Title: Lectin, mannose-binding, 1 (lman1) in Danio rerio

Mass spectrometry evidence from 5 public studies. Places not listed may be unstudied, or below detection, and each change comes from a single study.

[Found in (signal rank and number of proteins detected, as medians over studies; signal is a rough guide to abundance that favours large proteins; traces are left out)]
liver [#530 of 5200 (1 study)]
sperm [#1400 of 4700 (1 study)]
atrium [#1500 of 5300 (1 study)]
ventricle [#1800 of 5000 (1 study)]
larva [#2100 of 6000 (1 study)]
larval trunk [#2200 of 5700 (1 study)]